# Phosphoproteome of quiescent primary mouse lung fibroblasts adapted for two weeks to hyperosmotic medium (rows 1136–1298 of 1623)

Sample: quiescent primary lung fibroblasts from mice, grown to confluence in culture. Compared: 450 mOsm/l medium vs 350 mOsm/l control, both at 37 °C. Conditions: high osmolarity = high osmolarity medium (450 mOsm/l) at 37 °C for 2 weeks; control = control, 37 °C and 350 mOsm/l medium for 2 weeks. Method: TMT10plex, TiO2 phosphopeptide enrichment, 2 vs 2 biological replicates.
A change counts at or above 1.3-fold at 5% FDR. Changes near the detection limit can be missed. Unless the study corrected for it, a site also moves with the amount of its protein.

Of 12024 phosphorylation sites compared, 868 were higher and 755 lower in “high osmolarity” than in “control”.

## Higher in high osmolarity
Tyrosine-protein phosphatase non-receptor type 13 (Ptpn13 S1073) [Q64512]: 1.4x, 2/2 agree; Protein PRRC2C (Prrc2c S1219) [Q3TLH4]: 1.4x, 2/2 agree; Ankyrin repeat and SAM domain-containing protein 1A (Anks1 S642) [A0A3B2WAQ7]: 1.4x, 2/2 agree; Myosin-10 (Myh10 S1965) [Q61879]: 1.4x, 2/2 agree; Acetyl-coenzyme A synthetase, cytoplasmic (Acss2 S30) [Q9QXG4]: 1.4x, 2/2 agree; Coronin (Coro1c S434) [Q9WUM4]: 1.4x, 2/2 agree; Phospholipid-transporting ATPase (Atp8a1 T28) [P70704]: 1.4x, 2/2 agree; Epsin-2 (Epn2 S443) [Q8CHU3]: 1.4x, 2/2 agree; OTU domain-containing protein 7B (Otud7b S464) [B2RUR8]: 1.4x, 2/2 agree; Myosin phosphatase Rho-interacting protein (Mprip S376) [P97434]: 1.4x, 2/2 agree; Tight junction protein ZO-2 (Tjp2 S213) [Q9Z0U1]: 1.4x, 2/2 agree; Metastasis suppressor protein 1 (Mtss1 S725) [Q8R1S4]: 1.4x, 2/2 agree; Arginine-glutamic acid dipeptide repeats protein (Rere S594) [Q80TZ9]: 1.4x, 2/2 agree; Phosphatase and actin regulator 4 (Phactr4 S337) [Q501J7]: 1.4x, 2/2 agree; Sarcoplasmic/endoplasmic reticulum calcium ATPase 2 (Atp2a2 S663) [O55143]: 1.4x, 2/2 agree; Arginine-glutamic acid dipeptide repeats protein (Rere S600) [Q80TZ9]: 1.4x, 2/2 agree; Myosin light chain kinase, smooth muscle (Mylk S935) [Q6PDN3]: 1.4x, 2/2 agree; Formin-binding protein 4 (Fnbp4 S977) [Q6ZQ03]: 1.4x, 2/2 agree; Mitochondrial antiviral-signaling protein (Mavs S152) [Q8VCF0]: 1.4x, 2/2 agree; Sodium/hydrogen exchanger (Slc9a1 S730) [Q61165]: 1.4x, 2/2 agree; SEC24 homolog B, COPII coat complex component (Sec24b S1207) [Q80ZX0]: 1.4x, 2/2 agree.
Coatomer subunit delta (Arcn1 S220) [Q5XJY5]: 1.4x, 2/2 agree; Cingulin-like protein 1 (Cgnl1 S199) [Q6AW69]: 1.4x, 2/2 agree; Cyclin-L2 (Ccnl2 S366) [Q9JJA7]: 1.4x, 2/2 agree; Protein FAM171A2 (Fam171a2 S785) [A2A699]: 1.4x, 2/2 agree; U7 snRNA-associated Sm-like protein LSm11 (Lsm11 S21) [Q8BUV6]: 1.4x, 2/2 agree; SAFB-like transcription modulator (Sltm S97) [Q8CH25]: 1.4x, 2/2 agree; Caveolae-associated protein 2 (Cavin2 S327) [Q63918]: 1.4x, 2/2 agree; Cingulin (Cgn S114) [P59242]: 1.4x, 2/2 agree; Sphingomyelin phosphodiesterase 3 (Smpd3 S296) [Q9JJY3]: 1.4x, 2/2 agree; Myosin phosphatase Rho-interacting protein (Mprip S219) [P97434]: 1.4x, 2/2 agree; GTP cyclohydrolase 1 (Gch1 S24) [Q05915]: 1.4x, 2/2 agree; SH2/SH3 adapter protein Nck1 (Nck1 S85) [Q99M51]: 1.4x, 2/2 agree; Solute carrier family 26 member 6 (Slc26a6 S43) [A0A087WSC0]: 1.4x, 2/2 agree; Probable E3 ubiquitin-protein ligase IRF2BPL (Irf2bpl S526) [Q8K3X4]: 1.4x, 2/2 agree; Insulin receptor substrate 2 (Irs2 S515) [P81122]: 1.4x, 2/2 agree; Tubulin polymerization-promoting protein (Tppp T15 and/or S19) [Q7TQD2]: 1.4x, 2/2 agree; Dystrobrevin (Dtna S666) [Q9D2N4]: 1.4x, 2/2 agree; Centrosomal protein of 170 kDa (Cep170 S925) [Q6A065]: 1.4x, 2/2 agree; Centrosomal protein of 170 kDa (Cep170 T906) [Q6A065]: 1.4x, 2/2 agree; Dematin (Dmtn S226) [Q9WV69]: 1.4x, 2/2 agree; SAM and SH3 domain-containing protein 1 (Sash1 S1011) [P59808]: 1.4x, 2/2 agree.
Kinesin light chain 2 (Klc2 S505) [O88448]: 1.4x, 2/2 agree; Insulin receptor substrate 2 (Irs2 T524) [P81122]: 1.4x, 2/2 agree; Lysosomal cholesterol signaling protein (Gpr155 S839) [A2AWR3]: 1.4x, 2/2 agree; Zinc finger CCCH domain-containing protein 18 (Zc3h18 S847) [Q0P678]: 1.4x, 2/2 agree; Ankycorbin (Rai14 S335) [Q9EP71]: 1.4x, 2/2 agree; Cordon-bleu protein-like 1 (Cobll1 S1028) [Q3UMF0]: 1.4x, 2/2 agree; Splicing factor C9orf78 homolog (Q3TQI7 S261): 1.4x, 2/2 agree; Myosin phosphatase Rho-interacting protein (Mprip S992) [P97434]: 1.4x, 2/2 agree; E3 SUMO-protein ligase RanBP2 (Ranbp2 S2729) [Q9ERU9]: 1.4x, 2/2 agree; KN motif and ankyrin repeat domains 1 (Kank1 S323) [E9Q238]: 1.4x, 2/2 agree; Serine/threonine-protein kinase PAK 2 (Pak2 T169) [Q8CIN4]: 1.4x, 2/2 agree; WD repeat-containing protein 91 (Wdr91 S257) [Q7TMQ7]: 1.4x, 2/2 agree; Phosphatase and actin regulator 4 (Phactr4 S442) [Q501J7]: 1.4x, 2/2 agree; Beta-arrestin-1 (Arrb1 S412) [Q8BWG8]: 1.4x, 2/2 agree; Protein PRRC2A (Prrc2a S454) [Q7TSC1]: 1.4x, 2/2 agree; Probable E3 ubiquitin-protein ligase IRF2BPL (Irf2bpl S195) [Q8K3X4]: 1.4x, 2/2 agree; E3 ubiquitin-protein ligase Praja-1 (Pja1 S319) [O55176]: 1.4x, 2/2 agree; Protein NDRG1 (Ndrg1 S326) [Q62433]: 1.4x, 2/2 agree; Zinc finger and BTB domain-containing protein 7A (Zbtb7a S331) [O88939]: 1.4x, 2/2 agree; Cytospin-B (Specc1 S55) [Q5SXY1]: 1.4x, 2/2 agree; Microtubule-associated protein 1A (Map1a S991 and/or S1008) [Q9QYR6]: 1.4x, 2/2 agree.
Leucine carboxyl methyltransferase 1 (Lcmt1 S247) [A2RTH5]: 1.4x, 2/2 agree; Tensin-3 (Tns3 S690) [Q5SSZ5]: 1.4x, 2/2 agree; Runt-related transcription factor 2 (Runx2 S107) [Q08775]: 1.4x, 2/2 agree; AHNAK nucleoprotein (Ahnak S116) [E9Q616]: 1.4x, 2/2 agree; Golgin subfamily A member 4 (Golga4 S93) [Q91VW5]: 1.4x, 2/2 agree; ETS domain-containing protein Elk-3 (Elk3 S173) [P41971]: 1.4x, 2/2 agree; Selenocysteine insertion sequence-binding protein 2-like (Secisbp2l S897) [Q6A098]: 1.4x, 2/2 agree; CLIP-associating protein 1 (Clasp1 S794) [Q80TV8]: 1.4x, 2/2 agree; Kin of IRRE-like protein 1 (Kirrel1 S584) [Q80W68]: 1.4x, 2/2 agree; Family with sequence similarity 8, member A1 (Fam8a1 S27) [Q3URQ4]: 1.4x, 2/2 agree; Insulin receptor substrate 2 (Irs2 S388) [P81122]: 1.4x, 2/2 agree; SAM and SH3 domain-containing protein 1 (Sash1 S83) [P59808]: 1.4x, 2/2 agree; SAFB-like transcription modulator (Sltm S289) [Q8CH25]: 1.4x, 2/2 agree; Cytospin-B (Specc1 T357 and/or S359) [Q5SXY1]: 1.4x, 2/2 agree; Proline-rich protein 15 (Prr15 S39) [Q9D1T5]: 1.4x, 2/2 agree; Androgen receptor (Ar S630) [P19091]: 1.4x, 2/2 agree; H/ACA ribonucleoprotein complex subunit 4 (Dkc1 S453) [Q9ESX5]: 1.4x, 2/2 agree; Rho GTPase-activating protein 7 (Dlc1 S89) [Q9R0Z9]: 1.4x, 2/2 agree.

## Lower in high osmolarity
Nuclear autoantigenic sperm protein (Nasp S489) [Q99MD9]: 1.4x, 2/2 agree; Solute carrier family 35 member E1 (Slc35e1 S363) [Q8CD26]: 1.4x, 2/2 agree; Sorbin and SH3 domain-containing protein 1 (Sorbs1 S1201) [Q62417]: 1.4x, 2/2 agree; Ubiquitin carboxyl-terminal hydrolase 36 (Usp36 S918) [B1AQJ2]: 1.4x, 2/2 agree; Transport and Golgi organization protein 1 homolog (Mia3 S820) [Q8BI84]: 1.4x, 2/2 agree; cAMP-dependent protein kinase type I-alpha regulatory subunit (Prkar1a S83) [Q9DBC7]: 1.4x, 2/2 agree; Ring finger protein 113A2 (Rnf113a2 S84 and/or S85) [Q14B01]: 1.4x, 2/2 agree; Coiled-coil domain-containing protein 93 (Ccdc93 S305) [Q7TQK5]: 1.4x, 2/2 agree; Histone-lysine N-methyltransferase (Kmt2b S866) [O08550]: 1.4x, 2/2 agree; Nucleolar RNA helicase 2 (Ddx21 S243) [Q9JIK5]: 1.4x, 2/2 agree; Coiled-coil domain-containing protein 9B (Ccdc9b T496) [A3KGF9]: 1.4x, 2/2 agree; Negative elongation factor A (Nelfa S363) [Q8BG30]: 1.4x, 2/2 agree; Phosphoinositide phospholipase C (Plcb3 S537) [P51432]: 1.4x, 2/2 agree; Angiomotin-like protein 1 (Amotl1 S916 and/or S918) [Q9D4H4]: 1.4x, 2/2 agree; Rab-like protein 2A (Rabl2 S221) [E9Q9D5]: 1.4x, 2/2 agree; Acyl-CoA-binding domain-containing protein 5 (Acbd5 S187 and/or S191) [Q5XG73]: 1.4x, 2/2 agree; BUD13 homolog (Bud13 S344) [Q8R149]: 1.4x, 2/2 agree; Filamin-A (Flna T2179) [Q8BTM8]: 1.4x, 2/2 agree; Heterogeneous nuclear ribonucleoprotein A0 (Hnrnpa0 S84) [Q9CX86]: 1.4x, 2/2 agree; DNA repair protein complementing XP-G cells homolog (Ercc5 S156) [P35689]: 1.4x, 2/2 agree; GRIP1-associated protein 1 (Gripap1 S657) [Q8VD04]: 1.4x, 2/2 agree; WD repeat-containing protein 75 (Wdr75 S778 and/or S781) [Q3U821]: 1.4x, 2/2 agree; Palladin (Palld S1146) [Q9ET54]: 1.4x, 2/2 agree; Myb-binding protein 1A (Mybbp1a S1253) [Q7TPV4]: 1.4x, 2/2 agree.
Zinc finger CCCH domain-containing protein 18 (Zc3h18 S58) [Q0P678]: 1.4x, 2/2 agree; Methylosome protein WDR77 (Wdr77 T5) [Q99J09]: 1.4x, 2/2 agree; Golgi integral membrane protein 4 (Golim4 T603) [Q8BXA1]: 1.4x, 2/2 agree; Zinc finger ZZ-type and EF-hand domain-containing protein 1 (Zzef1 S2407) [Q5SSH7]: 1.4x, 2/2 agree; Tensin-1 (Tns1 S1081) [E9Q0S6]: 1.4x, 2/2 agree; 182 kDa tankyrase-1-binding protein (Tnks1bp1 T131) [P58871]: 1.4x, 2/2 agree; R3hdm1 protein (R3hdm1 S362) [B9EHE8]: 1.4x, 2/2 agree; Cellular tumor antigen p53 (Trp53 S36) [Q6TDG9]: 1.4x, 2/2 agree; Rab-like protein 6 (Rabl6 T526) [Q5U3K5]: 1.4x, 2/2 agree; Plastin-3 (Pls3 S268) [Q99K51]: 1.4x, 2/2 agree; Nuclear envelope pore membrane protein POM 121 (Pom121 S116) [Q8K3Z9]: 1.4x, 2/2 agree; Paxillin (Pxn S303) [Q8VI36]: 1.4x, 2/2 agree; Ubiquitin conjugation factor E4 B (Ube4b S103) [Q9ES00]: 1.4x, 2/2 agree; Protein MTSS 2 (Mtss2 S575) [Q6P9S0]: 1.4x, 2/2 agree; Y-box-binding protein 3 (Ybx3 S52) [Q9JKB3]: 1.4x, 2/2 agree; Sciellin (Scel S264) [Q9EQG3]: 1.4x, 2/2 agree; EH domain-containing protein 1 (Ehd1 S456) [Q9WVK4]: 1.4x, 2/2 agree; Vigilin (Hdlbp S1237) [Q8VDJ3]: 1.4x, 2/2 agree; TOM1-like protein 1 (Tom1l1 S170) [Q923U0]: 1.4x, 2/2 agree; Histone-lysine N-methyltransferase SETD2 (Setd2 S614 and/or S624) [E9Q5F9]: 1.4x, 2/2 agree; BUD13 homolog (Bud13 S341) [Q8R149]: 1.4x, 2/2 agree; Eukaryotic translation initiation factor 4B (Eif4b T500) [Q8BGD9]: 1.4x, 2/2 agree; Prelamin-A/C (Lmna S22) [P48678]: 1.4x, 2/2 agree; SUN domain-containing protein 2 (Sun2 S12) [Q8BJS4]: 1.4x, 2/2 agree.
MRG/MORF4L-binding protein (Mrgbp S195) [Q9DAT2]: 1.4x, 2/2 agree; Small ribosomal subunit protein bS1m (Mrps28 S72) [Q9CY16]: 1.4x, 2/2 agree; ATP-dependent RNA helicase DDX24 (Ddx24 S288) [Q9ESV0]: 1.4x, 2/2 agree; Filamin-C (Flnc S2123) [Q8VHX6]: 1.4x, 2/2 agree; Microtubule-associated protein 4 (Map4 T847) [P27546]: 1.4x, 2/2 agree; Glycylpeptide N-tetradecanoyltransferase (Nmt1 S47) [O70310]: 1.4x, 2/2 agree; Rho guanine nucleotide exchange factor 12 (Arhgef12 S1327) [Q8R4H2]: 1.4x, 2/2 agree; Serine/threonine-protein phosphatase (Ppp3cb S479) [P48453]: 1.4x, 2/2 agree; Transient receptor potential cation channel subfamily M member 4 (Trpm4 S1102) [Q7TN37]: 1.4x, 2/2 agree; Ankycorbin (Rai14 S914) [Q9EP71]: 1.4x, 2/2 agree; Stromal interaction molecule 1 (Stim1 T665) [P70302]: 1.4x, 2/2 agree; Pleckstrin homology domain-containing family O member 2 (Plekho2 S403) [Q8K124]: 1.4x, 2/2 agree; Zinc finger protein 106 (Zfp106 S1195) [E9Q7S1]: 1.4x, 2/2 agree; Nucleophosmin (Npm1 S4) [Q61937]: 1.4x, 2/2 agree; Ankyrin-2 (Ank2 S846) [Q8C8R3]: 1.4x, 2/2 agree; Microtubule-associated protein 4 (Map4 T657) [P27546]: 1.4x, 2/2 agree; Tensin-1 (Tns1 S604) [E9Q0S6]: 1.4x, 2/2 agree; Palmitoyltransferase (Zdhhc8 S672) [Q5Y5T5]: 1.4x, 2/2 agree; Splicing factor 3B subunit 2 (Sf3b2 S418 and/or S419) [Q3UJB0]: 1.4x, 2/2 agree; Liprin-beta-1 (Ppfibp1 S403) [Q8C8U0]: 1.4x, 2/2 agree; Transcription activator BRG1 (Smarca4 S1419) [Q3TKT4]: 1.4x, 2/2 agree; 3',5'-cyclic-AMP phosphodiesterase 4D (Pde4d S141) [Q01063]: 1.4x, 2/2 agree; CTP synthase 1 (Ctps1 S574) [P70698]: 1.4x, 2/2 agree; Protein mono-ADP-ribosyltransferase PARP4 (Parp4 S1683) [E9PYK3]: 1.4x, 2/2 agree.
Replication factor C subunit 1 (Rfc1 S107) [P35601]: 1.4x, 2/2 agree; Lysophosphatidylcholine acyltransferase 2 (Lpcat2 S480) [Q8BYI6]: 1.4x, 2/2 agree; tRNA N(3)-cytidine methyltransferase METTL2 (Mettl2 S120) [Q8BMK1]: 1.4x, 2/2 agree; Protein SDA1 homolog (Sdad1 S585) [Q80UZ2]: 1.4x, 2/2 agree; Spartin (Spg20 S126) [Q3TVW1]: 1.4x, 2/2 agree; HIRA-interacting protein 3 (Hirip3 S575) [Q8BLH7]: 1.4x, 2/2 agree; Ras association (RalGDS/AF-6) and pleckstrin homology domains 1 (Raph1 S861) [F2Z3U3]: 1.4x, 2/2 agree; Golgin B1 (Golgb1 S1101) [E9QAH1]: 1.4x, 2/2 agree; Nuclear pore complex protein Nup88 (Nup88 S710) [Q8CEC0]: 1.4x, 2/2 agree; BRISC and BRCA1-A complex member 2 (Babam2 S350) [Q8K3W0]: 1.4x, 2/2 agree.